== 5alpha-Androstane-3alpha,17beta-diol disulfate ==

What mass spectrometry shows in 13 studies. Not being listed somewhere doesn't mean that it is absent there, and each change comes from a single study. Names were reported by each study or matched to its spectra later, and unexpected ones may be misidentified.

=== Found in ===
blood plasma (Homo sapiens) [10 studies]
blood serum (Homo sapiens) [2 studies]
feces (Homo sapiens) [1 study]
feces (microbial community with Homo sapiens) [1 study]